# Saccharomyces cerevisiae General control transcription factor GCN4 (GCN4)

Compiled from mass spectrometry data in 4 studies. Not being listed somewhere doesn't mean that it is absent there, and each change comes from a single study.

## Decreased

  Zeocin vs untreated, in wild-type cells, in chromatin fraction of alpha-factor G1-arrested Saccharomyces cerevisiae cells: 3.2-fold (n=3)
  oleate vs glucose as carbon source, in whole cells of Saccharomyces cerevisiae strain BY4741: quantified only in glucose (n=4)

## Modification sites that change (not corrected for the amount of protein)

  S17 phosphorylation (P03069): rim15 deletion vs wild type, both treated with rapamycin for 1 h, in Saccharomyces cerevisiae cells grown in synthetic dextrose complete medium: 19-fold higher (n=3)
  S17 phosphorylation (P03069): nitrogen starvation vs exponential growth, wild type, in Saccharomyces cerevisiae wild-type cells grown in synthetic dextrose complete medium: 6.2-fold higher (n=6)
  S184 phosphorylation (P03069): nitrogen starvation vs exponential growth, wild type, in Saccharomyces cerevisiae wild-type cells grown in synthetic dextrose complete medium: 3-fold lower (n=6)
  S218 phosphorylation (P03069): rim15 deletion vs wild type, both treated with rapamycin for 1 h, in Saccharomyces cerevisiae cells grown in synthetic dextrose complete medium: 18-fold higher (n=3)
  S218 phosphorylation (P03069): rapamycin for 1 h vs untreated, in npr1 deletion cells, in Saccharomyces cerevisiae cells grown in synthetic dextrose complete medium: 1.6-fold higher (n=3)
  S218 phosphorylation (P03069): nitrogen starvation vs exponential growth, wild type, in Saccharomyces cerevisiae wild-type cells grown in synthetic dextrose complete medium: 6.5-fold higher (n=6)
  S30 phosphorylation (P03069): nitrogen starvation vs exponential growth, wild type, in Saccharomyces cerevisiae wild-type cells grown in synthetic dextrose complete medium: 3.8-fold higher (n=6)
  S63 phosphorylation (P03069): nitrogen starvation vs exponential growth, wild type, in Saccharomyces cerevisiae wild-type cells grown in synthetic dextrose complete medium: 16-fold higher (n=6)
  T61 phosphorylation (P03069): nitrogen starvation vs exponential growth, wild type, in Saccharomyces cerevisiae wild-type cells grown in synthetic dextrose complete medium: 18-fold higher (n=6)